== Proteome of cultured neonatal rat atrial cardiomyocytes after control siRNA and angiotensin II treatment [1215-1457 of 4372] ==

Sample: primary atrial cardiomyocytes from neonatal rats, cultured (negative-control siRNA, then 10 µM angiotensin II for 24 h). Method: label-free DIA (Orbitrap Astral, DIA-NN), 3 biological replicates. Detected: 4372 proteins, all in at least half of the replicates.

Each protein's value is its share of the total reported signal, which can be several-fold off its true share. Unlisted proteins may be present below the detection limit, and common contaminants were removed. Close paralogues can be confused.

Pdia4 Protein disulfide-isomerase	110 ppm
Hdac2 Histone deacetylase 2	110 ppm
Ccar1 Cell division cycle and apoptosis regulator 1	110 ppm
Arpc5l Actin-related protein 2/3 complex subunit 5-like protein	110 ppm
Rpl37a Large ribosomal subunit protein eL43	110 ppm
Nptn Neuroplastin	110 ppm
Sec13 Protein SEC13 homolog	110 ppm
Lypla1 Acyl-protein thioesterase 1	110 ppm
M6pr Cation-dependent mannose-6-phosphate receptor	110 ppm
Nop56 Nucleolar protein 56	110 ppm
Kank1 KN motif and ankyrin repeat domains 1	110 ppm
Fxr2 FMR1 autosomal homolog 2	110 ppm
Ranbp1 RAN binding protein 1	110 ppm
Pabpc4 Polyadenylate-binding protein	110 ppm
Mrps6 Small ribosomal subunit protein bS6m	110 ppm
Prpf8 Pre-mRNA processing factor 8	110 ppm
Mmut Methylmalonyl-CoA mutase, mitochondrial	110 ppm
Mrps26 Small ribosomal subunit protein mS26	110 ppm
Cdc5l Cell division cycle 5-like protein	110 ppm
Sync Syncoilin, intermediate filament protein	110 ppm
Gls Glutaminase kidney isoform, mitochondrial	110 ppm
Sun2 Sad1 and UNC84 domain containing 2	110 ppm
Sf3a3 Splicing factor 3a, subunit 3	110 ppm
Rbm39 RNA binding motif protein 39	110 ppm
Psmb6 Proteasome subunit beta type-6	110 ppm
Cmc2 COX assembly mitochondrial protein	110 ppm
Usp5 Ubiquitin carboxyl-terminal hydrolase	110 ppm
Nras GTPase NRas	110 ppm
Myh9 Myosin-9	110 ppm
Dpy30 Protein dpy-30 homolog	110 ppm
Eif1 Predicted pseudogene 5471	110 ppm
Sarnp SAP domain-containing ribonucleoprotein	110 ppm
Cnbp CCHC-type zinc finger nucleic acid binding protein	110 ppm
Lamb1 Laminin subunit beta 1	110 ppm
Purb Transcriptional regulator protein Pur-beta	100 ppm
Acp1 Low molecular weight phosphotyrosine protein phosphatase	100 ppm
Hdgf Hepatoma-derived growth factor	100 ppm
Blvrb Biliverdin reductase B	100 ppm
Gatm Glycine amidinotransferase, mitochondrial	100 ppm
Ruvbl2 RuvB-like helicase	100 ppm
Man2b1 Alpha-mannosidase	100 ppm
Slirp SRA stem-loop interacting RNA binding protein	100 ppm
Psmd14 Proteasome 26S subunit, non-ATPase 14	100 ppm
Rbm17 Splicing factor 45	100 ppm
Mrps31 Small ribosomal subunit protein mS31	100 ppm
Ikbip Inhibitor of nuclear factor kappa-B kinase-interacting protein	100 ppm
Cnn1 Calponin-1	100 ppm
Hebp1 Heme-binding protein 1	100 ppm
Ahcyl1 S-adenosylhomocysteine hydrolase-like protein 1	100 ppm
Eif3g Eukaryotic translation initiation factor 3 subunit G	100 ppm
Mrpl9 Large ribosomal subunit protein bL9m	100 ppm
Pnpt1 polyribonucleotide nucleotidyltransferase	100 ppm
Cmpk1 UMP-CMP kinase	100 ppm
Cyp1b1 Cytochrome P450 1B1	100 ppm
Suox Sulfite oxidase, mitochondrial	100 ppm
Mogs Mannosyl-oligosaccharide glucosidase	100 ppm
Myo18a Unconventional myosin-XVIIIa	100 ppm
Mtarc2 Mitochondrial amidoxime reducing component 2	100 ppm
Atp1a3 Sodium/potassium-transporting ATPase subunit alpha-3	100 ppm
Igf2bp3 Insulin-like growth factor 2 mRNA binding protein 3	100 ppm
Fkbp1a Peptidyl-prolyl cis-trans isomerase FKBP1A	100 ppm
Psmb3 Proteasome subunit beta type-3	100 ppm
Dbn1 Drebrin	100 ppm
Mlycd Malonyl-CoA decarboxylase, mitochondrial	100 ppm
Art3 NAD(P)(+)--arginine ADP-ribosyltransferase	100 ppm
Acp6 acid phosphatase	100 ppm
Trim55 Tripartite motif-containing protein 55	100 ppm
Naga Alpha-N-acetylgalactosaminidase	100 ppm
Tm9sf4 Transmembrane 9 superfamily member 4	100 ppm
Med24 Mediator of RNA polymerase II transcription subunit 24	100 ppm
Slc25a24 Solute carrier family 25 member 24	100 ppm
Armc10 Armadillo repeat-containing protein 10	100 ppm
Hhatl Hedgehog acyltransferase-like	100 ppm
Asph Aspartate-beta-hydroxylase	100 ppm
Msi2 Musashi RNA-binding protein 2	100 ppm
Acsl3 Fatty acid CoA ligase Acsl3	100 ppm
Hdgfl3 Hepatoma-derived growth factor-related protein 3	100 ppm
Psmd8 26S proteasome non-ATPase regulatory subunit 8	100 ppm
Atp6v0a1 V-type proton ATPase 116 kDa subunit a 1	100 ppm
Lamtor1 Ragulator complex protein LAMTOR1	100 ppm
Psme2 Proteasome activator complex subunit 2	100 ppm
Kars1 Lysine--tRNA ligase	99 ppm
Emc10 ER membrane protein complex subunit 10	99 ppm
Lsm12 LSM12 homolog	99 ppm
Sp100 SP100 nuclear antigen	99 ppm
Cpsf4 Cleavage and polyadenylation specificity factor subunit 4	99 ppm
Pdk1 [Pyruvate dehydrogenase (acetyl-transferring)] kinase isozyme 1, mitochondrial	99 ppm
Dnpep Aspartyl aminopeptidase	99 ppm
Myzap Myocardial zonula adherens protein	99 ppm
Comt Catechol O-methyltransferase	99 ppm
Bad Bcl2-associated agonist of cell death	99 ppm
Rad23b UV excision repair protein RAD23 homolog B	99 ppm
Polr2c RNA polymerase II subunit C	99 ppm
Clic1 Chloride intracellular channel protein 1	99 ppm
Sec61a1 Protein transport protein Sec61 subunit alpha isoform 1	99 ppm
Mrpl18 Mitochondrial ribosomal protein L18	99 ppm
Rhot1 Ras homolog family member T1	99 ppm
Kpnb1 Importin subunit beta-1	99 ppm
Ifi30 Gamma-interferon-inducible lysosomal thiol reductase	99 ppm
Actl6a Actin-like 6A	99 ppm
Map1lc3b Microtubule-associated protein 1 light chain 3 beta	99 ppm
Csnk2b Casein kinase II subunit beta	99 ppm
Gorasp2 Golgi reassembly-stacking protein 2	99 ppm
Dars1 Aspartate--tRNA ligase, cytoplasmic	98 ppm
Mcm7 DNA replication licensing factor MCM7	98 ppm
Vps18 Vacuolar protein sorting-associated protein 18 homolog	98 ppm
Cox7b Cytochrome c oxidase subunit 7B, mitochondrial	98 ppm
ENSRNOG00000068816 Large ribosomal subunit protein mL50	98 ppm
Rtcb RNA-splicing ligase RtcB homolog	98 ppm
Mrpl37 Large ribosomal subunit protein mL37	98 ppm
Eif4h Eukaryotic translation initiation factor 4H	98 ppm
Abhd11 sn-1-specific diacylglycerol lipase ABHD11	98 ppm
Ctbp1 C-terminal-binding protein 1	98 ppm
Pcmtd2 Protein-L-isoaspartate (D-aspartate) O-methyltransferase domain containing 2	97 ppm
Myom2 Myomesin 2	97 ppm
Celf2 CUGBP Elav-like family member 2	97 ppm
Trmu Mitochondrial tRNA-specific 2-thiouridylase 1	97 ppm
Oxsm 3-oxoacyl-[acyl-carrier-protein] synthase, mitochondrial	97 ppm
Ruvbl1 RuvB-like 1	97 ppm
Tmx1 Thioredoxin-related transmembrane protein 1	97 ppm
Dnah7 Dynein axonemal heavy chain 7	97 ppm
Akr1b8 Aldo-keto reductase family 1 member B10	97 ppm
Ogfod3 2-oxoglutarate and iron-dependent oxygenase domain-containing protein 3	97 ppm
Eps15l1 Epidermal growth factor receptor pathway substrate 15-like 1	96 ppm
Snrpf Sm protein F	96 ppm
Fdxr NADPH:adrenodoxin oxidoreductase, mitochondrial	96 ppm
Mrpl17 Large ribosomal subunit protein bL17m	96 ppm
Adprs ADP-ribosylhydrolase ARH3	96 ppm
Pafah1b1 Platelet-activating factor acetylhydrolase IB subunit alpha	96 ppm
Nfrkb Nuclear factor related to kappa B binding protein	96 ppm
Abracl Costars family protein ABRACL	96 ppm
Pitrm1 Pitrilysin metalloproteinase 1	96 ppm
Tjp1 Tight junction protein ZO-1	95 ppm
Ik Protein Red	95 ppm
Ppt1 Palmitoyl-protein thioesterase 1	95 ppm
Ssrp1 FACT complex subunit SSRP1	95 ppm
Rab10 Ras-related protein Rab-10	95 ppm
Dhx15 RNA helicase	95 ppm
Itgb2 Integrin beta	95 ppm
Mrpl46 Large ribosomal subunit protein mL46	95 ppm
Chchd6 MICOS complex subunit Mic25	95 ppm
Ehd1 EH domain-containing protein 1	94 ppm
Lima1 LIM domain and actin-binding protein 1	94 ppm
Lamtor2 Late endosomal/lysosomal adaptor, MAPK and MTOR activator 2	94 ppm
Xirp2 Xin actin-binding repeat-containing protein 2	94 ppm
Rabep2 Rab GTPase-binding effector protein 2	94 ppm
Plrg1 Pleiotropic regulator 1	94 ppm
Gja1 Gap junction alpha-1 protein	94 ppm
Numa1 Nuclear mitotic apparatus protein 1	94 ppm
Akap6 A-kinase anchor protein 6	94 ppm
Sardh Sarcosine dehydrogenase, mitochondrial	94 ppm
Eif4g1 Eukaryotic translation initiation factor 4 gamma 1	93 ppm
Pdap1 28 kDa heat- and acid-stable phosphoprotein	93 ppm
Mavs Mitochondrial antiviral-signaling protein	93 ppm
Uggt1 UDP-glucose:glycoprotein glucosyltransferase 1	93 ppm
Hspa1a Heat shock 70 kDa protein 1A	93 ppm
Dync1li1 Cytoplasmic dynein 1 light intermediate chain 1	93 ppm
Col3a1 Collagen alpha-1(III) chain	93 ppm
Cuta Protein CutA	93 ppm
Coil Coilin	93 ppm
Hmgcl Hydroxymethylglutaryl-CoA lyase, mitochondrial	93 ppm
Mmab Metabolism of cobalamin associated B	93 ppm
Rbm15 RNA binding motif protein 15	93 ppm
Psma2 Proteasome subunit alpha type-2	93 ppm
Mrpl55 Mitochondrial ribosomal protein L55	92 ppm
Mycbp2 RCR-type E3 ubiquitin transferase	92 ppm
Mrpl2 Large ribosomal subunit protein uL2m	92 ppm
Glo1 Lactoylglutathione lyase	92 ppm
Kidins220 Kinase D-interacting substrate of 220 kDa	92 ppm
Bclaf1 Mitochondrial fission regulator 2	92 ppm
Jpt1 Small ubiquitin-related modifier	91 ppm
Car14 Carbonic anhydrase 14	91 ppm
Abcf1 ATP-binding cassette sub-family F member 1	91 ppm
Nap1l4 Nucleosome assembly protein 1-like 4	91 ppm
Abhd10 Palmitoyl-protein thioesterase ABHD10, mitochondrial	91 ppm
Coq7 NADPH-dependent 3-demethoxyubiquinone 3-hydroxylase, mitochondrial	91 ppm
Rhog Ras homolog family member G	91 ppm
Ccar2 Cell cycle and apoptosis regulator 2	91 ppm
Aldh3a2 Aldehyde dehydrogenase family 3 member A2	91 ppm
G6pdx Glucose-6-phosphate 1-dehydrogenase	91 ppm
Tead1 TEA domain transcription factor 1	91 ppm
Faf2 FAS-associated factor 2	91 ppm
G6pc1 Proteasome activator complex subunit 3	91 ppm
Gdi1 Rab GDP dissociation inhibitor alpha	90 ppm
Ddx10 ATP-dependent RNA helicase	90 ppm
Cr1l Complement component receptor 1-like protein	90 ppm
Lrp1 Prolow-density lipoprotein receptor-related protein 1	90 ppm
Ndufaf3 NADH dehydrogenase [ubiquinone] 1 alpha subcomplex assembly factor 3	90 ppm
Slc44a2 Choline transporter-like protein 2	90 ppm
Tmem167a Protein kish	90 ppm
Acp2 Lysosomal acid phosphatase	90 ppm
Celf1 CUGBP Elav-like family member 1	90 ppm
Sdhaf2 Succinate dehydrogenase assembly factor 2, mitochondrial	90 ppm
Vapb Vesicle-associated membrane protein-associated protein B	90 ppm
Nup62 Nuclear pore glycoprotein p62	90 ppm
Ctsz Cathepsin Z	90 ppm
Derl1 Derlin	89 ppm
Yme1l1 ATP-dependent zinc metalloprotease YME1L1	89 ppm
Fkbp8 Peptidyl-prolyl cis-trans isomerase FKBP8	89 ppm
Nolc1 Nucleolar and coiled-body phosphoprotein 1	89 ppm
Mrpl47 Large ribosomal subunit protein uL29m	89 ppm
Rcn2 Reticulocalbin-2	89 ppm
Fkbp3 peptidylprolyl isomerase	89 ppm
Fyttd1 UAP56-interacting factor	89 ppm
Rnps1 RNA-binding protein with serine-rich domain 1	89 ppm
Pura Transcriptional activator protein Pur-alpha	89 ppm
Acot7 Cytosolic acyl coenzyme A thioester hydrolase	89 ppm
Hars1 Histidine--tRNA ligase, cytoplasmic	89 ppm
Rps15a-ps3 40S ribosomal protein S15a	89 ppm
Spcs3 Signal peptidase complex subunit 3	89 ppm
Sgca Sarcoglycan, alpha	88 ppm
Syap1 Synapse associated protein 1	88 ppm
Arpc1b Actin-related protein 2/3 complex subunit 1B	88 ppm
Rars1 Arginine--tRNA ligase, cytoplasmic	88 ppm
Snx3 Sorting nexin-3	88 ppm
Mrps7 Small ribosomal subunit protein uS7m	88 ppm
Arhgef7 Rho guanine nucleotide exchange factor 7	88 ppm
Atox1 Copper transport protein ATOX1	88 ppm
Capns1 Calpain small subunit 1	88 ppm
Eif3b Eukaryotic translation initiation factor 3 subunit B	87 ppm
Stub1 E3 ubiquitin-protein ligase CHIP	87 ppm
Enpep Glutamyl aminopeptidase	87 ppm
App Amyloid-beta precursor protein	87 ppm
Ube2i SUMO-conjugating enzyme UBC9	87 ppm
Ube2v2 Ubiquitin-conjugating enzyme E2 variant 2	87 ppm
Iscu Iron-sulfur cluster assembly enzyme	87 ppm
Ldhd D-lactate dehydrogenase (cytochrome)	87 ppm
Serpine1 Plasminogen activator inhibitor 1	87 ppm
Cap2 Adenylyl cyclase-associated protein 2	86 ppm
Cbr1 Carbonyl reductase [NADPH] 1	86 ppm
Hdgfl2 Hepatoma-derived growth factor-related protein 2	86 ppm
Cdh13 Cadherin-13	86 ppm
U2surp U2 snRNP-associated SURP domain containing	86 ppm
Uchl1 Ubiquitin carboxyl-terminal hydrolase isozyme L1	86 ppm
Iba57 Iron-sulfur cluster assembly factor IBA57	85 ppm
Vcam1 Vascular cell adhesion protein 1	85 ppm
Rap2b Ras-related protein Rap-2b	85 ppm
Gdi2 Rab GDP dissociation inhibitor beta	85 ppm
Hprt1 Hypoxanthine-guanine phosphoribosyltransferase	85 ppm
Akr1e2 1,5-anhydro-D-fructose reductase	85 ppm
Plekha7 Pleckstrin homology domain containing A7	85 ppm
Pgls 6-phosphogluconolactonase	85 ppm
Lamtor5 Ragulator complex protein LAMTOR5	85 ppm